## CBFB (Core-binding factor subunit beta) in Bos taurus

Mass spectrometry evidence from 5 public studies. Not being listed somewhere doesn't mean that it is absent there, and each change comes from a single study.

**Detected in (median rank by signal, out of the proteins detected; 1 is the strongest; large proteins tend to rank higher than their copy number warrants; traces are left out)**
myoblasts — rank 1500 of 4800 (1 study)
granulosa cells — rank 1400 of 4100 (1 study)
corpus luteum — rank 1100 of 1700 (1 study)
submandibular gland — rank 1500 of 3100 (1 study)
kidney — rank 2900 of 5200 (1 study)